== Homo sapiens TCEA1, Transcription elongation factor A protein 1 (entries 1 to 250 of 1002) ==

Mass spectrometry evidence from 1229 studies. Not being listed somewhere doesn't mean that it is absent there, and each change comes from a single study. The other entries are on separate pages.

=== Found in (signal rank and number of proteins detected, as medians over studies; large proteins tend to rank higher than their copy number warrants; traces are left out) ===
trophectoderm-like cells: rank 250 of 8600 (1 study)
naive pluripotent stem cells: rank 180 of 4300 (1 study)
KMS-34 cells: rank 230 of 4700 (1 study)
VL-17A cells: rank 280 of 6100 (1 study)
embryoid bodies: rank 310 of 7200 (1 study)
MOLT-4 cells: rank 310 of 5600 (2 studies, 190 to 440)
KG-1 cells: rank 350 of 6000 (1 study)
NCI-H660 cells: rank 460 of 9500 (1 study)
OCI-Ly1 cells: rank 430 of 7900 (1 study)
KBM-7 cells: rank 420 of 7500 (1 study)
skin-derived mast cells: rank 310 of 4100 (1 study)
Mast97 cells: rank 460 of 8700 (1 study)
MD55A3 cells: rank 440 of 7700 (1 study)
DU145 cells: rank 400 of 6200 (2 studies, 370 to 440)
KM12SM cells: rank 420 of 6700 (1 study)
MAST109 cells: rank 490 of 8700 (1 study)
NT2-D1 cells: rank 370 of 4800 (1 study)
OMM2.5 cells: rank 310 of 3400 (1 study)
IGROV1 cells: rank 390 of 5200 (1 study)
NALM-6 cells: rank 490 of 8100 (1 study)
OPM-2 cells: rank 490 of 8100 (1 study)
telencephalic organoids: rank 420 of 5900 (1 study)
KM12C cells: rank 450 of 6800 (1 study)
KCNR cells: rank 520 of 8700 (1 study)
GSC456 glioblastoma stem cells: rank 460 of 7000 (1 study)
NT2 cells: rank 450 of 6100 (2 studies, 230 to 660)
KM12L4a cells: rank 430 of 5600 (1 study)
VCaP cells: rank 490 of 7100 (1 study)
LP-1 cells: rank 530 of 8100 (1 study)
A549 cells (Homo sapiens with Simian adenovirus Y25 with Severe acute respiratory syndrome coronavirus 2): rank 470 of 6400 (1 study)
RS4;11 cells: rank 450 of 5800 (1 study)
HLE-B3 cells: rank 410 of 4600 (1 study)
CHME3 cells: rank 370 of 3800 (1 study)
SCC13 cells: rank 400 of 4400 (1 study)
SEM cells: rank 560 of 8100 (1 study)
2102Ep cells: rank 360 of 3200 (1 study)
lymphoma cell lines: rank 610 of 9100 (1 study)
JJN-3 cells: rank 610 of 8400 (1 study)
MOLM-13 cells: rank 470 of 4800 (4 studies, 350 to 1100)
B cells: rank 360 of 2900 (3 studies, 330 to 540)
H1299 cells: rank 580 of 7300 (3 studies, 470 to 1100)
MUTZ-3 cells: rank 440 of 4200 (1 study)
CD34+ hematopoietic stem/progenitor cells: rank 580 of 7000 (1 study)
pluripotent stem cells: rank 520 of 5600 (1 study)
OE19 cells: rank 400 of 3200 (1 study)
KG-1a cells: rank 550 of 6000 (1 study)
mobilized peripheral blood CD34+ cells: rank 640 of 8300 (1 study)
MV4-11 cells: rank 570 of 6300 (6 studies, 250 to 890)
NCM460 cells: rank 260 of 1300 (1 study)
iPSC-derived retinal pigment epithelium: rank 620 of 7600 (1 study)
iPSC-derived midbrain progenitor cells: rank 600 of 6700 (1 study)
OCI cells: rank 400 of 2900 (1 study)
H9 embryonic stem cells: rank 500 of 4600 (1 study)
A2780 cells: rank 590 of 6100 (4 studies, 170 to 720)
cancer cell lines: rank 630 of 6900 (2 studies, 290 to 970)
double-positive cells: rank 570 of 5800 (1 study)
neurons: rank 590 of 5800 (1 study)
EBC-1 cells: rank 550 of 5000 (2 studies, 390 to 710)
Burkitt lymphoma tumor: rank 540 of 4900 (1 study)
SW620 cells: rank 630 of 6500 (5 studies, 520 to 1500)
JHOC-5 cells: rank 660 of 6900 (2 studies, 530 to 780)
chronic lymphocytic leukemia cells: rank 490 of 3800 (3 studies, 350 to 650)
AMO-1 cells: rank 500 of 3900 (2 studies, 240 to 760)
AC16 cells: rank 640 of 6500 (2 studies, 570 to 720)
induced pluripotent stem cells: rank 680 of 7000 (20 studies, middle half 560 to 1000)
SKOV3-IP1 cells: rank 650 of 6300 (1 study)
TEX cells: rank 680 of 6800 (1 study)
ES-2 cells: rank 580 of 4800 (1 study)
HPB-ALL cells: rank 480 of 3200 (1 study)
PeTa cells: rank 510 of 3700 (1 study)
CD4+CCR6+ T cells: rank 600 of 5000 (1 study)
lymphoblastoid cells: rank 510 of 3600 (2 studies, 410 to 610)
CD8+ CAR-T cells: rank 680 of 6400 (1 study)
neural progenitor cells: rank 690 of 6500 (4 studies, 360 to 730)
SW480 and SW620 cells: rank 520 of 3700 (1 study)
LOUCY cells: rank 520 of 3600 (1 study)
ALL-SIL cells: rank 490 of 3300 (1 study)
AC16 cells (Homo sapiens with Severe acute respiratory syndrome coronavirus 2): rank 570 of 4400 (1 study)
renal proximal tubular epithelial cells (Homo sapiens with BK polyomavirus): rank 750 of 7500 (1 study)
renal proximal tubular epithelial cells: rank 760 of 7500 (1 study)
RKO cells: rank 650 of 5600 (8 studies, middle half 500 to 910)
leukemic stem/progenitor cells: rank 770 of 7800 (1 study)
SUIT-2 cells: rank 440 of 2500 (1 study)
iPSC-derived cardiomyocyte differentiation culture: rank 580 of 4400 (1 study)
KARPAS-45 cells: rank 510 of 3400 (1 study)
ME-1 cells: rank 680 of 5800 (1 study)
KM12 cells: rank 660 of 5500 (2 studies, 450 to 880)
HAP1 cells: rank 760 of 7100 (10 studies, middle half 680 to 900)
HK-2 cells (Homo sapiens with Severe acute respiratory syndrome coronavirus 2): rank 590 of 4300 (1 study)
MEL202 R625G-DEG cells: rank 800 of 7900 (1 study)
NCI-H2030 cells: rank 680 of 5600 (2 studies, 570 to 790)
LPS141 cells: rank 740 of 6600 (1 study)
OCI-AML2 cells: rank 660 of 5200 (2 studies, 600 to 720)
SK-OV-3 cells: rank 540 of 3400 (6 studies, 100 to 780)
medulloblastoma tumor: rank 850 of 8300 (1 study)
HepAD38 cells: rank 620 of 4400 (1 study)
ChiPS4 cells: rank 580 of 3900 (1 study)
Kasumi-1 cells: rank 630 of 4500 (3 studies, 550 to 1100)
Hs 578T cells: rank 710 of 5600 (2 studies, 510 to 900)
SIG-M5 cells: rank 720 of 5800 (1 study)
luminal progenitor cells: rank 720 of 5800 (1 study)
SNU-C5 cells: rank 840 of 8000 (1 study)
NIH:OVCAR-3 cells: rank 670 of 4900 (1 study)
U1 cells (Homo sapiens with Human immunodeficiency virus 1): rank 770 of 6400 (1 study)
stem cell-derived islets: rank 660 of 4700 (1 study)
T2 cells: rank 660 of 4700 (1 study)
Ishikawa cells: rank 710 of 5400 (2 studies, 380 to 1000)
CD4+ T cells: rank 700 of 5200 (4 studies, 540 to 2600)
OV81.2 cells: rank 820 of 7200 (1 study)
HEL92.1.7 cells: rank 740 of 5800 (1 study)
SUIT-2.028 cells: rank 410 of 1700 (1 study)
OVCAR-3 cells: rank 840 of 7300 (3 studies, 480 to 2400)
LNCaP AI cells: rank 800 of 6700 (1 study)
naive T cells: rank 720 of 5400 (1 study)
ovarian clear cell carcinoma cells: rank 770 of 6100 (1 study)
mammary epithelial and breast cancer cell lines: rank 640 of 4300 (1 study)
SW1463 cells: rank 920 of 8600 (1 study)
Ewing sarcoma xenograft tumors (Homo sapiens with Mus musculus): rank 740 of 5600 (1 study)
PNT1A cells: rank 720 of 5300 (1 study)
92-1 cells: rank 540 of 2900 (1 study)
SNU-C5 cells (Homo sapiens with Escherichia coli): rank 950 of 9100 (1 study)
A549 cells (Homo sapiens with Influenza A virus): rank 840 of 7100 (4 studies, 700 to 1000)
UM-UC-3 cells: rank 710 of 5200 (1 study)
K562 cells: rank 770 of 5900 (23 studies, middle half 610 to 940)
U937 cells: rank 730 of 5400 (6 studies, 540 to 1100)
SW480 cells: rank 840 of 6900 (7 studies, 360 to 1600)
DKFZ-BT40 cells: rank 760 of 5600 (1 study)
hematopoietic stem cells: rank 590 of 3500 (1 study)
H4 cells: rank 720 of 5100 (1 study)
A-498 cells: rank 870 of 7400 (1 study)
neural stem cells: rank 930 of 8400 (2 studies, 880 to 980)
LS180 cells: rank 1100 of 11000 (1 study)
naive B cells: rank 590 of 3300 (2 studies, 410 to 770)
ABC-1 cells: rank 590 of 3300 (1 study)
EOL-1 cells: rank 780 of 5900 (1 study)
Panc-1 cells: rank 790 of 5900 (7 studies, 490 to 1200)
22Rv1 cells: rank 740 of 5100 (9 studies, middle half 560 to 1200)
memory T cells: rank 770 of 5500 (1 study)
WM-266-4 cells: rank 520 of 2500 (1 study)
aortic smooth muscle cells: rank 760 of 5300 (1 study)
Ramos cells: rank 700 of 4500 (5 studies, 330 to 1200)
Merkel cell carcinoma xenograft tumor (Homo sapiens with Mus musculus): rank 1100 of 11000 (1 study)
H1688 cells: rank 490 of 2200 (1 study)
HT-29 cells: rank 890 of 7100 (6 studies, 420 to 1800)
OCI-AML5 cells: rank 810 of 5900 (1 study)
H1944 cells: rank 550 of 2700 (1 study)
SK-N-BE(2) cells: rank 860 of 6600 (2 studies, 740 to 990)
choroid plexus organoids: rank 850 of 6300 (1 study)
PANC-1 and stellate cell co-culture: rank 500 of 2200 (1 study)
MFM223 and MDA-MB-231 cells: rank 900 of 6900 (1 study)
RD cells (Homo sapiens with Enterovirus A71): rank 550 of 2600 (1 study)
LX-2 cells: rank 920 of 7300 (2 studies, 730 to 1100)
RPTEC/TERT1 cells: rank 680 of 4000 (1 study)
AML cells: rank 830 of 5800 (4 studies, 490 to 1700)
SU.86.86 cells: rank 970 of 7900 (1 study)
Jurkat cells: rank 820 of 5600 (19 studies, middle half 560 to 990)
metastatic tumor: rank 500 of 2100 (1 study)
T-ALL cells: rank 760 of 4800 (2 studies, 630 to 890)
JSQ-3 cells: rank 630 of 3300 (1 study)
MOLT-16 cells: rank 640 of 3400 (1 study)
urothelial cells (Homo sapiens with BK polyomavirus): rank 960 of 7500 (1 study)
NCI-H1568 cells: rank 940 of 7200 (1 study)
urothelial cells: rank 970 of 7500 (1 study)
medulloblastoma: rank 980 of 7700 (2 studies, 820 to 1100)
MDA-MB-436 cells: rank 450 of 1600 (1 study)
RC-K8 cells: rank 990 of 7800 (1 study)
UT-7 cells: rank 860 of 5900 (1 study)
BT-549 cells: rank 860 of 5900 (4 studies, 510 to 1400)
A549-hACE2 cells: rank 920 of 6700 (1 study)
PEER cells: rank 660 of 3400 (1 study)
P12-ICHIKAWA cells: rank 650 of 3300 (1 study)
A549-hACE2 cells (Homo sapiens with Severe acute respiratory syndrome coronavirus 2): rank 930 of 6700 (1 study)
NCI-H929 cells: rank 1100 of 8500 (1 study)
C-28/I2 cells: rank 710 of 3800 (1 study)
TT cells: rank 1000 of 8100 (1 study)
LM2 cells: rank 990 of 7400 (1 study)
HCCLM3 cells: rank 880 of 5800 (1 study)
143B cells: rank 770 of 4500 (1 study)
SW48 cells: rank 670 of 3400 (1 study)
SK-N-BE(2) cells (Homo sapiens with Human alphaherpesvirus 3): rank 860 of 5600 (1 study)
Flp-In T-REx 293 cells: rank 1100 of 8300 (1 study)
A549 cells (Homo sapiens with Human adenovirus C serotype 5): rank 870 of 5600 (1 study)
WaGa cells (Homo sapiens with Merkel cell polyomavirus): rank 750 of 4200 (1 study)
H441 cells: rank 1000 of 7600 (3 studies, 960 to 1900)
CCRF-CEM cells: rank 700 of 3600 (1 study)
bladder cancer cell lines: rank 810 of 4900 (1 study)
BT-474 cells: rank 890 of 5800 (4 studies, 460 to 1400)
SK-N-SH cells (Homo sapiens with Severe acute respiratory syndrome coronavirus 2): rank 800 of 4600 (1 study)
AGS cells: rank 850 of 5300 (3 studies, 770 to 910)
chorionic villus: rank 300 of 680 (1 study)
RPMI-8226 cells: rank 920 of 6200 (2 studies, 570 to 1300)
PL-21 cells: rank 890 of 5700 (1 study)
ventricular zone: rank 600 of 2600 (1 study)
SK-MEL-2 cells: rank 960 of 6600 (1 study)
regulatory T cells: rank 660 of 3100 (1 study)
peripheral blood leukocytes: rank 750 of 4100 (1 study)
SUP-T1 cells: rank 610 of 2700 (2 studies, 500 to 730)
A431 cells: rank 930 of 6200 (4 studies, 690 to 1200)
tumor: rank 940 of 6200 (1 study)
BEAS-2B cells: rank 850 of 5100 (2 studies, 550 to 1200)
conventional CD4+ T cells: rank 650 of 3000 (1 study)
CD3+ T cells: rank 660 of 3100 (1 study)
SET-2 cells: rank 920 of 5900 (1 study)
MDA-MB-231-LM2 cells: rank 900 of 5600 (1 study)
HL-60 cells: rank 810 of 4600 (6 studies, 530 to 1300)
A431/CCKBR cells: rank 710 of 3500 (1 study)
KURAMOCHI cells: rank 860 of 5100 (1 study)
iPSC-derived neuronal cells: rank 1100 of 7600 (1 study)
SK-BR-3 cells: rank 900 of 5600 (3 studies, 680 to 1400)
thymus: rank 670 of 3100 (1 study)
MKL-1 cells (Homo sapiens with Merkel cell polyomavirus): rank 760 of 3900 (1 study)
neural stem cell spheroids: rank 630 of 2600 (1 study)
umbilical cord blood: rank 570 of 2200 (1 study)
HMy2.C1R cells: rank 1100 of 7700 (1 study)
QBI-293 cells: rank 1000 of 7000 (1 study)
SK-N-BE(2)-C cells: rank 850 of 4700 (1 study)
A549 cells: rank 980 of 6200 (27 studies, middle half 700 to 1200)
NCI-H1650 cells: rank 720 of 3300 (1 study)
PLB-985 cells: rank 960 of 5900 (1 study)
Huh1 cells: rank 960 of 5900 (2 studies, 550 to 1400)
NUGC cells: rank 600 of 2200 (1 study)
GP2d cells: rank 1000 of 6200 (1 study)
ML-2 cells: rank 970 of 5800 (1 study)
SNU-387 cells: rank 1000 of 6300 (2 studies, 790 to 1200)
UMRC-2 cells: rank 630 of 2400 (1 study)
embryonic stem cells: rank 1100 of 7100 (6 studies, 360 to 2000)
peripheral blood mononuclear cells: rank 990 of 5900 (5 studies, 430 to 1500)
peripheral blood AML blasts: rank 960 of 5500 (1 study)
JeKo-1 cells: rank 960 of 5500 (1 study)
HEK293 Flp-In cells: rank 1200 of 8400 (1 study)
MelJuSo cells: rank 930 of 5000 (2 studies, 520 to 1300)
HEL cells: rank 970 of 5500 (1 study)
T24 cells: rank 1000 of 5700 (3 studies, 630 to 1100)
Caki-1 cells: rank 550 of 1700 (2 studies, 490 to 600)
SH-SY5Y cells: rank 1100 of 7100 (16 studies, middle half 910 to 1300)
foreskin fibroblasts: rank 1100 of 7200 (1 study)
LUHMES cells: rank 910 of 4700 (2 studies, 850 to 980)
CaOV3 cells: rank 940 of 5000 (1 study)
SK-MEL-147 cells: rank 1200 of 8000 (1 study)
hESC-derived organoids: rank 1100 of 7200 (1 study)
HMC3 cells: rank 1200 of 8100 (2 studies, 990 to 1400)
MIA PaCa-2 cells: rank 960 of 5200 (12 studies, middle half 840 to 1100)
mesenchymal stem cells: rank 1100 of 6900 (2 studies, 1000 to 1200)
iPSC-derived astrocytes (Homo sapiens with JC polyomavirus): rank 1200 of 7600 (1 study)
metastatic pancreatic ductal adenocarcinoma tumor: rank 1100 of 7000 (1 study)
iPSC-derived neurons: rank 1100 of 6600 (5 studies, 430 to 2700)
IMR-32 cells: rank 770 of 3200 (1 study)
BPH1 cells: rank 540 of 1600 (1 study)
T cells: rank 840 of 3700 (7 studies, 480 to 1100)
HaCaT cells (Homo sapiens with Human alphaherpesvirus 1): rank 1000 of 5800 (1 study)